Title: Drosophila melanogaster IP11341p (Dmel\CG5611)

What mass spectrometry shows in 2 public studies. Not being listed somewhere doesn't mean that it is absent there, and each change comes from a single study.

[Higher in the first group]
• dissected guts of adult male Drosophila melanogaster; P. entomophila infection (6 h) vs uninfected: 1.6-fold (n=5)
• dissected guts of adult male Drosophila melanogaster; P. entomophila infection (16 h) vs uninfected: 1.6-fold (n=5)
• dissected guts of adult female Drosophila melanogaster; P. entomophila infection (16 h) vs uninfected: 2.4-fold (n=5)

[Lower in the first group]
• indirect flight muscles of adult Drosophila melanogaster; salm knockdown vs wild type: 2.3-fold (n=2)

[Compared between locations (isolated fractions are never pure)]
• Drosophila melanogaster; jump muscle vs flight muscle: 7.1-fold lower (n=2)